# TGGT1_311040 Uncharacterized protein, Toxoplasma gondii

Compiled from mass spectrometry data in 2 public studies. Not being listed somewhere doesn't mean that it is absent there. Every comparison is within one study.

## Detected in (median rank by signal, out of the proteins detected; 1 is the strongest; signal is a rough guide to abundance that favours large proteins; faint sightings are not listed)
- tachyzoites  rank 3700 of 5300 (1 study)

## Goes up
- 1% oxygen vs 21% oxygen, in parasites with wild-type TgPRO — Toxoplasma gondii tachyzoites (RH dKU80 background) complemented with TgPRO, grown in human fibroblasts and isolated — 1.4x (n=3)
- 1% oxygen vs 21% oxygen, in parasites with RNA-binding-deficient TgPRO mutant — Toxoplasma gondii tachyzoites (RH dKU80 background) complemented with TgPRO, grown in human fibroblasts and isolated — 1.4x (n=3)